Title: TMX3 – Thioredoxin domain-containing protein in Gallus gallus

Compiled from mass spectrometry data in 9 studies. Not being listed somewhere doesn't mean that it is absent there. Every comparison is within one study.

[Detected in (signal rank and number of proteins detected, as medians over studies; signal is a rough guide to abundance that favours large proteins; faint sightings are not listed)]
chondrogenic micromass culture: #780 of 5900 (1 study)
bursa of Fabricius (Gallus gallus with Reticuloendotheliosis virus): #890 of 5600 (1 study)
DT40 cells: #920 of 5100 (2 studies, 560 to 1300)
midbrain: #1400 of 5800 (1 study)
brain: #1700 of 6300 (1 study)
embryonic fibroblasts: #1200 of 2300 (1 study)
liver: #2800 of 5300 (1 study)

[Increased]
day 15 vs day 1 of chondrogenic culture — chondrogenic micromass cultures from chicken embryonic limb bud chondroprogenitor cells — 1.5x (n=3)

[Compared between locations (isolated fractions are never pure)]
migrasomes (collagen) vs cell body — Gallus gallus embryo cells — 3.5x higher (n=3)
migrasomes (trypsin) vs cell body — Gallus gallus embryo cells — 2.8x higher (n=2)